N-Lactoyl leucine

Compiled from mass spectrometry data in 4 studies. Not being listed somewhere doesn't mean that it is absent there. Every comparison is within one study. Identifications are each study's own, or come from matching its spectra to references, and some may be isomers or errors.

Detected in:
skeletal muscle (Bos taurus) [1 study]
blood plasma (Homo sapiens) [1 study]
stomach contents (Mus musculus) [1 study]
proximal small intestine contents (Mus musculus) [1 study]
mid small intestine contents (Mus musculus) [1 study]
distal small intestine contents (Mus musculus) [1 study]
blood plasma (Rattus norvegicus) [1 study]

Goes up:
amoxicillin vs vehicle, in luminal contents of the cecum of C57BL/6 mice: 3.8-fold (n=6)
amoxicillin vs vehicle, in luminal contents of the colon of C57BL/6 mice: 2-fold (n=5)

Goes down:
amoxicillin vs vehicle, in luminal contents of the distal small intestine of C57BL/6 mice: 3.4-fold (n=6)
amoxicillin vs vehicle, in luminal contents of the mid small intestine of C57BL/6 mice: 2.1-fold (n=6)